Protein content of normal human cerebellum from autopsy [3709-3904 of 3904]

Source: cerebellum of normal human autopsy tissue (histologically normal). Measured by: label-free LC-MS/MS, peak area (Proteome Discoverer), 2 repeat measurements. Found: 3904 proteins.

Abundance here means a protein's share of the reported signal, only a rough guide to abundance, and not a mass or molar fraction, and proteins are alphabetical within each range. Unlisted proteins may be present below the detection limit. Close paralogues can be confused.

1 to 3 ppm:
ABCA5 [Q8WWZ7]; ABCE1 [P61221]; ACSS3 [Q9H6R3]; ACTL6A [O96019]; ADCY9 [O60503]; ADO [Q96SZ5]; AGFG2 [O95081]; ALDH16A1 [Q8IZ83]; AMDHD2 [Q9Y303]; ANKRD29 [Q8N6D5]; ANKS1B [Q7Z6G8]; ATP9A [O75110]; B3GAT3 [O94766]; BID [P55957]; BPTF [Q12830]; BTBD8 [Q5XKL5]; BTN3A3 [O00478]; BZW1 [Q7L1Q6]; C2CD2L [O14523]; C9orf72 [Q96LT7].
CAMKK1 [Q8N5S9]; CAMSAP1 [Q5T5Y3]; CCDC124 [Q96CT7]; CD38 [P28907]; CDH7 [Q9ULB5]; CEP41 [Q9BYV8]; CLPB [Q9H078]; COL6A5 [A8TX70]; CREG1 [O75629]; CSNK1G1 [Q9HCP0]; CTNNAL1 [Q9UBT7]; DHX36 [Q9H2U1]; DNAJC13 [O75165]; DTD2 [Q96FN9]; FBXL16 [Q8N461]; GARNL3 [Q5VVW2]; GDPGP1 [Q6ZNW5]; HDAC6 [Q9UBN7]; HHATL [Q9HCP6]; LIMK1 [P53667].
LMTK3 [Q96Q04]; LPL [P06858]; LRRC20 [Q8TCA0]; MDC1 [Q14676]; MEF2C [Q06413]; MEF2D [Q14814]; MESD [Q14696]; MID1 [O15344]; MLST8 [Q9BVC4]; MRE11 [P49959]; MRPL13 [Q9BYD1]; MRPL17 [Q9NRX2]; MRPL22 [Q9NWU5]; MTREX [P42285]; NAT8L [Q8N9F0]; NEDD4L [Q96PU5]; NELFB [Q8WX92]; NLRX1 [Q86UT6]; NSDHL [Q15738]; NUP37 [Q8NFH4].
OSBPL6 [Q9BZF3]; PDK1 [Q15118]; PGAP1 [Q75T13]; PHYHD1 [Q5SRE7]; PIK3R2 [O00459]; PIN4 [Q9Y237]; PKN1 [Q16512]; PNPLA8 [Q9NP80]; POLDIP2 [Q9Y2S7]; PPP4R2 [Q9NY27]; PSMB10 [P40306]; PYURF [Q96I23]; Uncharacterized protein FLJ45252 (Q6ZSR9); RASA2 [Q15283]; REEP2 [Q9BRK0]; RER1 [O15258]; RFC3 [P40938]; RFC4 [P35249]; SDSL [Q96GA7]; SEC24A [O95486].
SF3A2 [Q15428]; SH3PXD2A [Q5TCZ1]; SH3PXD2B [A1X283]; SKIC3 [Q6PGP7]; SLC14A1 [Q13336]; SLC20A2 [Q08357]; SNX17 [Q15036]; SORBS3 [O60504]; SSBP1 [Q04837]; TBCK [Q8TEA7]; THNSL1 [Q8IYQ7]; TMEM132A [Q24JP5]; TMTC3 [Q6ZXV5]; TRAF2 [Q12933]; TRAPPC8 [Q9Y2L5]; TRIP12 [Q14669]; TRMT6 [Q9UJA5]; TSC1 [Q92574]; TUBGCP3 [Q96CW5]; UBXN1 [Q04323].
ULK3 [Q6PHR2]; UTP20 [O75691]; VIRMA [Q69YN4]; WASF1 [Q92558]; WASHC2A [Q641Q2]; WASHC2C [Q9Y4E1]; ZFYVE1 [Q9HBF4].

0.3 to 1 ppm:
ABCA8 [O94911]; ABRAXAS2 [Q15018]; ACOX3 [O15254]; AHCTF1 [Q8WYP5]; ANKRD13A [Q8IZ07]; ANO8 [Q9HCE9]; ARL6 [Q9H0F7]; ATG2B [Q96BY7]; C12orf57 [Q99622]; CABLES2 [Q9BTV7]; CERS1 [P27544]; CIC [Q96RK0]; CLDN5 [O00501].
CLMN [Q96JQ2]; CLPTM1L [Q96KA5]; COIL [P38432]; CSTF3 [Q12996]; DNAJB14 [Q8TBM8]; DOP1B [Q9Y3R5]; DPP6 [P42658]; EDC4 [Q6P2E9]; EFR3A [Q14156]; ENPP4 [Q9Y6X5]; ENPP7 [Q6UWV6]; EP400 [Q96L91]; ESAM [Q96AP7].
EXOC6B [Q9Y2D4]; FRYL [O94915]; GGA1 [Q9UJY5]; GOLGA3 [Q08378]; HEATR5A [Q86XA9]; HYPK [Q9NX55]; IFT27 [Q9BW83]; INF2 [Q27J81]; IRGQ [Q8WZA9]; JAGN1 [Q8N5M9]; KATNAL1 [Q9BW62]; LEMD3 [Q9Y2U8]; LRRC1 [Q9BTT6].
LYRM7 [Q5U5X0]; LZTS3 [O60299]; MAN2C1 [Q9NTJ4]; MARS2 [Q96GW9]; MBD1 [Q9UIS9]; METTL13 [Q8N6R0]; METTL16 [Q86W50]; MLH1 [P40692]; NDUFAF8 [A1L188]; NT5DC3 [Q86UY8]; NUP214 [P35658]; OTUD6B [Q8N6M0]; PELP1 [Q8IZL8].
PI4KB [Q9UBF8]; POLR2C [P19387]; POLR2G [P62487]; PPIP5K1 [Q6PFW1]; PPM1G [O15355]; PPP2R5A [Q15172]; PRKG1 [Q13976]; PRP4K [Q13523]; REPS1 [Q96D71]; RFTN2 [Q52LD8]; RGS12 [O14924]; RPL10 [P27635]; RWDD1 [Q9H446].
SAMD4B [Q5PRF9]; SBNO2 [Q9Y2G9]; SCFD2 [Q8WU76]; SCRN3 [Q0VDG4]; SEL1L [Q9UBV2]; SNTB2 [Q13425]; STAU1 [O95793]; STK32C [Q86UX6]; SYNE2 [Q8WXH0]; TCF7 [P36402]; TEX10 [Q9NXF1]; TRMT11 [Q7Z4G4]; TTYH3 [Q9C0H2].
UBAC1 [Q9BSL1]; USP11 [P51784]; USP19 [O94966]; UTP18 [Q9Y5J1]; WRNIP1 [Q96S55]; YTHDF2 [Q9Y5A9]; ZRANB3 [Q5FWF4].

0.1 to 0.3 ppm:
GOLPH3 [Q9H4A6]; PHRF1 [Q9P1Y6]; SNX19 [Q92543]; ZNF579 [Q8NAF0].